# Sus scrofa ARHGEF12 (Rho guanine nucleotide exchange factor 12)

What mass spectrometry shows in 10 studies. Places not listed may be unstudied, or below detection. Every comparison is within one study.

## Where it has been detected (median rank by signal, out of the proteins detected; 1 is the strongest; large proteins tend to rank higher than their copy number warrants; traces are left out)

* anterior pituitary cells	no. 2200 of 6400 (1 study)
* endometrium	no. 2200 of 5100 (1 study)
* pancreatic ductal organoids	no. 2900 of 8300 (1 study)
* cerebral cortex	no. 2200 of 4600 (1 study)
* lung	no. 2800 of 6100 (1 study)
* liver	no. 2700 of 5600 (1 study)
* caudate nucleus	no. 2800 of 5100 (1 study)
* right atrium	no. 2900 of 5200 (1 study)
* left ventricle	no. 2900 of 5000 (1 study)
* pituitary gland	no. 3300 of 6400 (1 study)
* lung	no. 2800 of 4600 (1 study)
* left atrium	no. 3000 of 5200 (1 study)
* right ventricle	no. 3100 of 5000 (1 study)
* pancreas	no. 4100 of 6900 (1 study)